Title: Metal-dependent protein hydrolase (LOC100800706) in Glycine max

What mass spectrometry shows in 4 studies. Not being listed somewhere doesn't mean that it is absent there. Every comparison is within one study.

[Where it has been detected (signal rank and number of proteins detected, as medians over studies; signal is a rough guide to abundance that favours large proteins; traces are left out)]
• root; rank 720 of 5500 (1 study)
• radicle; rank 840 of 3100 (1 study)
• leaf; rank 1900 of 7200 (1 study)
• seed; rank 1700 of 3500 (1 study)